Title: COL12A1 Collagen alpha-1(XII) chain, Homo sapiens [Q99715] (entries 1 to 261 of 784)

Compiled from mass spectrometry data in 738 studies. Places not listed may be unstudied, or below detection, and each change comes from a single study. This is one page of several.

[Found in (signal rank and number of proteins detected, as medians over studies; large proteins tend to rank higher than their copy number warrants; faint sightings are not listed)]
- pancreatic stroma: #7 of 2000 (1 study)
- palmar fascia: #2 of 160 (1 study)
- mesangial cells: #18 of 6800 (1 study)
- bone marrow-derived mesenchymal stromal cells: #6 of 650 (1 study)
- muscle-tendon tissue: #13 of 3000 (1 study)
- midbrain organoids: #22 of 6300 (1 study)
- pancreatic tumor stroma: #14 of 1900 (1 study)
- HFF cells infected with parasites (Toxoplasma gondii with Homo sapiens): #21 of 4000 (1 study)
- HFFF2 cells: #28 of 6700 (1 study)
- osteoblasts: #33 of 7100 (1 study)
- pleura: #35 of 5500 (1 study)
- TIG-3 cells: #43 of 6700 (1 study)
- Tig120 fibroblasts: #31 of 3500 (1 study)
- fibroblasts (Homo sapiens with Murine respirovirus): #48 of 7300 (1 study)
- tumor: #48 of 6200 (1 study)
- 3D bone model: #37 of 3300 (1 study)
- mitral valve: #28 of 1900 (2 studies, 11 to 45)
- outer annulus fibrosus: #27 of 1500 (1 study)
- MRC-5 cells (Homo sapiens with Simian adenovirus Y25 with Severe acute respiratory syndrome coronavirus 2): #55 of 5900 (1 study)
- ovarian carcinoma: #48 of 4400 (1 study)
- articular cartilage superficial zone: #8 of 120 (1 study)
- pancreatic tumor: #54 of 5100 (4 studies, 16 to 140)
- HFFF-TERT fibroblasts: #64 of 6900 (2 studies, 44 to 84)
- jaw bone: #11 of 190 (1 study)
- nasal mucosa: #54 of 4000 (1 study)
- HFFF-TERT fibroblasts (Homo sapiens with Vaccinia virus): #72 of 6900 (2 studies, 49 to 95)
- 1BR3-hTERT cells: #78 of 7400 (1 study)
- MRC-5 cells: #56 of 3500 (3 studies, 36 to 1600)
- cervical squamous cell carcinoma cells: #76 of 6300 (1 study)
- metastatic pancreatic ductal adenocarcinoma tumor: #86 of 7000 (1 study)
- craniopharyngioma: #63 of 3600 (1 study)
- kidney tubulointerstitium: #92 of 6800 (1 study)
- uterosacral ligament: #33 of 870 (1 study)
- alveolar type 2 epithelial cells: #60 of 2600 (1 study)
- bone marrow mesenchymal stromal cells: #83 of 4800 (2 studies, 50 to 120)
- iPSC-derived skeletal muscle cells: #44 of 1200 (1 study)
- prostate tumor xenograft: #53 of 1500 (1 study)
- breast tumor: #78 of 3100 (8 studies, middle half 38 to 220)
- ovary: #86 of 3600 (2 studies, 26 to 150)
- bile duct: #99 of 4600 (1 study)
- annulus fibrosus: #15 of 100 (1 study)
- skin dermal-epidermal junction: #47 of 920 (1 study)
- osteosarcoma cells: #130 of 7100 (1 study)
- fibroblasts (Homo sapiens with Human betaherpesvirus 5): #130 of 6900 (1 study)
- ovarian tumor: #140 of 7300 (3 studies, 100 to 600)
- oral squamous cell carcinoma tissue: #70 of 1700 (1 study)
- bone marrow stromal cells: #91 of 2800 (2 studies, 74 to 110)
- bone marrow mesenchymal stem cells: #110 of 4000 (3 studies, 100 to 1100)
- meninges: #91 of 2800 (2 studies, 55 to 130)
- umbilical artery: #40 of 500 (1 study)
- articular cartilage middle zone: #19 of 110 (1 study)
- nucleus pulposus: #53 of 830 (1 study)
- valve interstitial cells: #160 of 7600 (1 study)
- NP/inner annulus fibrosus: #58 of 990 (1 study)
- fibroblastic foci: #91 of 2000 (2 studies, 85 to 97)
- sonicate fluid: #110 of 2700 (1 study)
- carotid atherosclerotic plaque: #120 of 3000 (2 studies, 22 to 220)
- hepatic stellate cells: #180 of 6400 (1 study)
- articular cartilage: #56 of 630 (3 studies, 49 to 200)
- pancreatic neuroendocrine neoplasm: #200 of 7000 (1 study)
- gingiva: #90 of 1400 (1 study)
- coronary artery: #72 of 880 (1 study)
- synovial membrane: #210 of 7000 (1 study)
- DKFZ-BT66 cells: #190 of 5700 (1 study)
- iris: #140 of 2800 (1 study)
- inner annulus fibrosus: #81 of 970 (1 study)
- tooth dentine: #29 of 120 (1 study)
- breast: #130 of 2300 (6 studies, 66 to 560)
- amnion: #120 of 2100 (1 study)
- mesenchymal stem cells: #190 of 4800 (4 studies, 110 to 210)
- Hs68 cells: #92 of 1200 (1 study)
- Merkel cell carcinoma xenograft tumor (Homo sapiens with Mus musculus): #290 of 11000 (1 study)
- mammary gland: #88 of 950 (1 study)
- iPSC-derived myoblasts: #220 of 5700 (1 study)
- pancreatic tumor epithelium: #170 of 3200 (1 study)
- bone marrow stromal stem cells: #180 of 3700 (1 study)
- synovial fibroblasts: #190 of 4100 (2 studies, 170 to 220)
- dermis: #130 of 1800 (2 studies, 54 to 210)
- colorectal tumor: #200 of 4000 (5 studies, 170 to 830)
- BT-549 cells: #250 of 5900 (4 studies, 40 to 930)
- paraganglioma: #200 of 3500 (1 study)
- abdominal aorta: #84 of 600 (1 study)
- kidney cortex: #240 of 4600 (2 studies, 85 to 390)
- trophectoderm stem cells: #190 of 3000 (1 study)
- arterial media: #94 of 670 (1 study)
- HFFF-TERT fibroblasts (Homo sapiens with human cytomegalovirus): #280 of 5800 (1 study)
- skin fibroblasts: #230 of 3800 (9 studies, middle half 87 to 310)
- fibroblasts: #290 of 5700 (6 studies, 46 to 760)
- vertebral bone: #72 of 360 (1 study)
- SGBS preadipocytes: #200 of 2600 (1 study)
- skull: #280 of 4200 (2 studies, 180 to 380)
- skin: #210 of 2400 (12 studies, middle half 100 to 280)
- kidney tubular epithelial cells: #430 of 9200 (1 study)
- HFFF-TERT fibroblasts (Homo sapiens with Human betaherpesvirus 5): #380 of 7000 (2 studies, 82 to 690)
- metastatic tumor: #210 of 2100 (1 study)
- urine: #170 of 1300 (10 studies, middle half 160 to 250)
- BJ-5ta cells: #380 of 6400 (1 study)
- amniotic fluid: #200 of 1700 (2 studies, 180 to 210)
- oral squamous cell carcinoma: #320 of 4600 (1 study)
- epidermis of skin equivalent: #300 of 3700 (1 study)
- exocrine pancreas parenchyma: #240 of 2500 (1 study)
- infrarenal aorta: #240 of 2300 (1 study)
- aortic valve: #310 of 3800 (1 study)
- placenta barrier model: #420 of 7000 (1 study)
- RH36 cells: #330 of 4300 (1 study)
- femoral artery: #310 of 3600 (1 study)
- liver metastasis: #440 of 7000 (1 study)
- urinary bladder: #350 of 4600 (1 study)
- lentoid bodies: #500 of 8700 (1 study)
- adrenal gland: #420 of 6300 (3 studies, 100 to 660)
- sural nerve: #170 of 920 (1 study)
- thyroid gland: #360 of 4000 (3 studies, 280 to 800)
- dental pulp stem cells: #380 of 4400 (1 study)
- dentin: #64 of 120 (1 study)
- lung fibroblasts on scaffold: #120 of 390 (1 study)
- C-28/I2 cells: #370 of 3800 (1 study)
- SaOS-2 cells: #440 of 5400 (2 studies, 200 to 680)
- peritoneum: #110 of 320 (1 study)
- adipocytes: #330 of 3000 (1 study)
- prostate: #310 of 2500 (3 studies, 290 to 3400)
- adrenal medulla: #300 of 2400 (1 study)
- epiretinal membrane: #210 of 1200 (1 study)
- trigeminal ganglion: #300 of 2300 (1 study)
- astrocytes (Homo sapiens with Human immunodeficiency virus 1 with Severe acute respiratory syndrome coronavirus 2): #460 of 5600 (1 study)
- carotid artery: #220 of 1200 (2 studies, 140 to 300)
- teratoma: #370 of 3400 (1 study)
- dermal fibroblasts: #480 of 5300 (10 studies, middle half 140 to 1500)
- lung tumor: #460 of 4700 (5 studies, 67 to 2100)
- skeletal muscle myotubes: #390 of 3400 (2 studies, 76 to 700)
- HFFF2 cells (Homo sapiens with Human betaherpesvirus 5): #550 of 6800 (1 study)
- cortex-derived Silk-Ovarioids: #160 of 580 (1 study)
- SCC13 cells: #440 of 4400 (1 study)
- thoracic aorta: #580 of 6800 (1 study)
- melanoma tumor: #370 of 2700 (1 study)
- wound fluid: #200 of 750 (1 study)
- medulla-derived Silk-Ovarioids: #170 of 580 (1 study)
- Ewing sarcoma xenograft tumors (Homo sapiens with Mus musculus): #540 of 5600 (1 study)
- astrocytes (Homo sapiens with Severe acute respiratory syndrome coronavirus 2): #570 of 5600 (1 study)
- cytotrophoblast progenitor cells: #420 of 2900 (1 study)
- cancer-associated fibroblasts: #640 of 6700 (2 studies, 28 to 1200)
- lung: #430 of 3100 (11 studies, middle half 310 to 770)
- skull bone marrow: #520 of 4300 (1 study)
- kidney: #450 of 3200 (7 studies, 150 to 650)
- olfactory mucosa: #460 of 3300 (1 study)
- foreskin fibroblasts: #570 of 4900 (2 studies, 40 to 1100)
- bone marrow mesenchymal progenitor cells: #490 of 3500 (1 study)
- Burkitt lymphoma tumor: #580 of 4900 (1 study)
- appendix: #380 of 2000 (1 study)
- thyroid: #370 of 1900 (1 study)
- KYSE-270 cells: #770 of 8300 (1 study)
- esophagus: #580 of 4600 (4 studies, 250 to 2200)
- myoblasts (Homo sapiens with Zika virus): #520 of 3300 (1 study)
- head and neck squamous cell carcinoma tumor: #870 of 9200 (1 study)
- H226 cells: #510 of 3100 (1 study)
- coronary artery smooth muscle cells: #550 of 3600 (2 studies, 190 to 900)
- myoblasts: #540 of 3400 (1 study)
- menstrual blood-derived mesenchymal stem cells: #330 of 1300 (1 study)
- N/TERT-1 keratinocytes: #770 of 6900 (1 study)
- NCH82 cells: #480 of 2600 (1 study)
- ERα-CALUX cells: #650 of 4700 (1 study)
- stem cell-derived cardiomyocyte aggregates: #610 of 4000 (1 study)
- cartilage: #240 of 620 (1 study)
- olfactory neuroepithelial cells: #530 of 2900 (1 study)
- IMR-90 cells: #860 of 7500 (1 study)
- SUM159PT cells: #750 of 5600 (3 studies, 420 to 2600)
- transplanted colon organoids: #680 of 4700 (1 study)
- astrocytes: #750 of 5600 (1 study)
- melanoma: #790 of 6100 (2 studies, 120 to 1500)
- HFF-1 cells (Homo sapiens with Human betaherpesvirus 5): #730 of 5100 (1 study)
- colon submucosa/wall: #570 of 3000 (1 study)
- DKFZ-BT40 cells: #780 of 5600 (1 study)
- NCI-H1568 cells: #880 of 7200 (1 study)
- spleen: #610 of 3200 (1 study)
- glomerulus: #470 of 1900 (3 studies, 410 to 780)
- vertebral bone marrow: #310 of 760 (1 study)
- H4 cells: #790 of 5100 (1 study)
- cartilage chondrocytes: #640 of 3100 (1 study)
- HUVEC: #1000 of 7500 (4 studies, 480 to 2400)
- medulloblastoma: #1000 of 7700 (2 studies)
- medulloblastoma tumor: #1100 of 8300 (1 study)
- pheochromocytoma cells: #720 of 3600 (1 study)
- temporal artery: #790 of 4200 (1 study)
- glomeruli: #760 of 3800 (2 studies, 270 to 1300)
- intracranial artery: #250 of 420 (1 study)
- kidney tubules: #870 of 5000 (1 study)
- U251 cells: #920 of 5400 (3 studies, 400 to 4500)
- subcutaneous adipose tissue: #790 of 3900 (3 studies, 700 to 1200)
- BJ fibroblasts: #630 of 2500 (1 study)
- SNU-387 cells: #1000 of 6300 (2 studies, 530 to 1500)
- intestine: #650 of 2600 (1 study)
- occipital artery: #840 of 4200 (1 study)
- Hs 578T cells: #970 of 5600 (2 studies, 460 to 1500)
- tumor pericytes: #980 of 5600 (1 study)
- HFF-1 cells: #900 of 4700 (4 studies, 100 to 2500)
- gingival fibroblasts (Homo sapiens with Human alphaherpesvirus 1): #950 of 5200 (1 study)
- myotubes: #820 of 3700 (2 studies, 550 to 1100)
- SK-OV-3 cells: #950 of 4800 (3 studies, 470 to 1000)
- choroid plexus organoids: #1100 of 6300 (1 study)
- inner limiting membrane: #360 of 670 (1 study)
- breast lobules: #440 of 900 (1 study)
- Huh7 xenograft tumor (Homo sapiens with Mus musculus): #990 of 4400 (1 study)
- pericytes: #1200 of 6500 (1 study)
- mural thrombus: #640 of 1700 (1 study)
- heart: #1000 of 4200 (3 studies, 580 to 2100)
- pericytes (Homo sapiens with Human immunodeficiency virus 1 with Severe acute respiratory syndrome coronavirus 2): #1300 of 6500 (1 study)
- left atrium: #1200 of 5300 (1 study)
- HLE-B3 cells: #1100 of 4600 (1 study)
- HFF-1 cells (Homo sapiens with Monkeypox virus): #890 of 3000 (1 study)
- bladder cancer cell lines: #1100 of 4900 (1 study)
- pericytes (Homo sapiens with Severe acute respiratory syndrome coronavirus 2): #1300 of 6500 (1 study)
- iPSC-derived cardioids: #1100 of 4600 (1 study)
- hCMEC/D3 cells: #960 of 3200 (1 study)
- alveoli: #650 of 1400 (1 study)
- vertebra bone marrow: #1300 of 5400 (1 study)
- skeletal muscle fibers: #940 of 2800 (2 studies, 760 to 1100)
- RD cells: #1600 of 7700 (2 studies, 1400 to 1800)
- adipose-derived stem cells: #1000 of 3100 (1 study)
- Ishikawa cells: #1300 of 5400 (2 studies, 1200 to 1400)
- pelvis bone marrow: #1400 of 5500 (1 study)
- ARPE-19 cells: #1500 of 6600 (2 studies, 120 to 2900)
- cerebrospinal fluid: #650 of 1200 (5 studies, 560 to 960)
- colon organoids: #1600 of 7400 (1 study)
- tubulointerstitium: #670 of 1300 (1 study)
- pelvis: #1400 of 5400 (1 study)
- pancreatic β-like cell spheroids: #920 of 2400 (1 study)
- ileum: #1100 of 3500 (1 study)
- OECM-1 cells: #1600 of 6700 (1 study)
- visceral adipose tissue: #930 of 2400 (2 studies, 580 to 1300)
- naive pluripotent stem cells: #1300 of 4300 (1 study)
- left ventricle myocardium: #1000 of 2800 (1 study)
- KGN cells: #1300 of 4100 (3 studies, 580 to 1900)
- colon: #1300 of 4400 (7 studies, 46 to 2400)
- epithelium overlying fibroblastic foci: #990 of 2500 (1 study)
- organotypic epidermis: #1700 of 6700 (1 study)
- heart left ventricle: #1500 of 5500 (3 studies, 750 to 1700)
- LN-229 cells: #670 of 1100 (1 study)
- cholangiocytes: #1800 of 7500 (1 study)
- U2OS cells: #1700 of 6700 (12 studies, middle half 550 to 2700)
- olfactory bulb: #1200 of 3300 (1 study)
- vertebra: #1600 of 5700 (1 study)
- colorectal adenoma: #1600 of 5200 (2 studies, 1300 to 1800)
- gastric tumor stroma: #850 of 1500 (1 study)
- WI-38 cells: #1100 of 2500 (1 study)
- T47D cells: #1700 of 5700 (4 studies, 1000 to 1800)
- RPTEC/TERT1 cells: #1400 of 4000 (1 study)
- Caco-2 cells: #1900 of 7100 (2 studies, 100 to 3600)
- SK-BR-3 cells: #1700 of 5600 (1 study)
- WPMY-1 cells: #1200 of 3100 (1 study)
- glioblastoma cells: #1800 of 6400 (5 studies, 520 to 4800)
- brain endothelial cells: #2100 of 8500 (1 study)
- lung alveoli: #940 of 1700 (1 study)
- lymph node: #1000 of 2000 (1 study)
- articular chondrocytes: #1500 of 4000 (2 studies, 89 to 2900)
- duodenum: #800 of 1200 (1 study)
- iPSC-derived endothelial cells: #1900 of 6700 (1 study)
- left ventricle: #1700 of 5000 (5 studies, 990 to 3800)
- drain fluid: #920 of 1500 (1 study)
- kidney organoids: #1500 of 3800 (2 studies, 660 to 2300)
- white matter: #1400 of 3600 (3 studies, 1100 to 2100)
- cerebral cortex: #1800 of 5600 (3 studies, 1400 to 3100)
- tumor interstitial fluid: #1200 of 2200 (1 study)